## Danio rerio pgd, 6-phosphogluconate dehydrogenase, decarboxylating

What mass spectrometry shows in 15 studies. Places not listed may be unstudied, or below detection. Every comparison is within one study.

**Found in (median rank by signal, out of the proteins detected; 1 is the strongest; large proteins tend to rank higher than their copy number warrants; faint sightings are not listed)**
- PAC2 cells | rank 140 of 6400 (1 study)
- gut | rank 47 of 480 (1 study)
- gastrointestinal tract | rank 150 of 1700 (1 study)
- liver | rank 270 of 3000 (2 studies, 85 to 450)
- testis | rank 260 of 1100 (1 study)
- sperm | rank 550 of 4700 (1 study)
- eye | rank 350 of 1700 (2 studies, 310 to 390)
- atrium | rank 660 of 5300 (1 study)
- ventricle | rank 670 of 5000 (1 study)
- heart | rank 580 of 1200 (1 study)
- embryo | rank 900 of 2700 (2 studies, 720 to 1100)
- larval trunk | rank 1500 of 5700 (1 study)
- endothelial cells | rank 1000 of 2000 (1 study)

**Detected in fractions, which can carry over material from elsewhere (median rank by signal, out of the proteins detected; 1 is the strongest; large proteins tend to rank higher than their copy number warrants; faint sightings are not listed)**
- lens, cortex | rank 160 of 1600 (1 study)
- lens, nucleus | rank 170 of 1500 (1 study)

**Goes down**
- day 28 (late stationary phase) vs day 4 (early exponential phase), in zebrafish PAC2 embryonic cell line cultured cells: 1.7-fold (n=3)